## TG 26:1_16:0_16:0

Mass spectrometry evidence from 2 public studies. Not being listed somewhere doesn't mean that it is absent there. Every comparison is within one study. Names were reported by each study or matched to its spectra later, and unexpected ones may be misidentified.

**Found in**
• superior frontal grey matter (Homo sapiens)  1 study
• superior frontal white matter (Homo sapiens)  1 study
• superior parietal grey matter (Homo sapiens)  1 study
• superior parietal white matter (Homo sapiens)  1 study
• MIA PaCa-2 cells (Homo sapiens)  1 study